== RRM domain-containing protein (CELE_T04A8.6) in Caenorhabditis elegans ==

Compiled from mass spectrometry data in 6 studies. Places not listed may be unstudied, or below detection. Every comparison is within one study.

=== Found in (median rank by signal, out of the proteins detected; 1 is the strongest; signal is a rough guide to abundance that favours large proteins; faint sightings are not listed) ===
whole body  #950 of 5100 (3 studies, 900 to 1400)
young adult  #1100 of 5400 (1 study)
germline  #420 of 720 (1 study)
larva  #1300 of 3300 (1 study)

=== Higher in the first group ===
L3 larvae (exiting dauer) vs dauer larvae — whole daf-2(e1370) mutant Caenorhabditis elegans larvae — 39x (n=3)
ncl-1 RNAi vs control RNAi at adult day 2 — whole adult Caenorhabditis elegans worms fed E. coli HT115 — 1.9x (n=5)
ncl-1 RNAi vs control RNAi at adult day 6 — whole adult Caenorhabditis elegans worms fed E. coli HT115 — 2.6x (n=5)
ncl-1 RNAi vs control RNAi at adult day 12 — whole adult Caenorhabditis elegans worms fed E. coli HT115 — 3.7x (n=5)

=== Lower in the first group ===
daf-2(e1370) vs wild type, both at day 15 of adulthood — whole adult C. elegans worms — 1.7x (n=4)
adult day 12 vs adult day 2, both control RNAi — whole adult Caenorhabditis elegans worms fed E. coli HT115 — 1.6x (n=5)